PE O-38:0

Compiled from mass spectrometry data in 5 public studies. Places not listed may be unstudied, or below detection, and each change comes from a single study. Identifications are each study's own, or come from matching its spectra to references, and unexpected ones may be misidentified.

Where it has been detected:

* blood serum (Mus musculus) [2 studies]
* small intestine (Mus musculus) [1 study]
* cortical neurons (Mus musculus) [1 study]
* cerebral cortex (Mus musculus) [1 study]
* cerebellum (Mus musculus) [1 study]
* hypothalamus (Mus musculus) [1 study]
* medulla (Mus musculus) [1 study]
* midbrain (Mus musculus) [1 study]
* olfactory bulb (Mus musculus) [1 study]
* pons (Mus musculus) [1 study]
* thalamus (Mus musculus) [1 study]
* basal ganglia (Mus musculus) [1 study]
* brain (Mus musculus) [1 study]
* spinal cord (Mus musculus) [1 study]

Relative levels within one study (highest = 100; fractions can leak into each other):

* Mus musculus: medulla 100, pons 71, cerebellum 35, thalamus 29, down to hippocampus 2

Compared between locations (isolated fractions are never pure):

* brain regions of 92-week-old wild-type C57BL/6N mice | cerebellum vs cerebral cortex | 5x higher (n=16)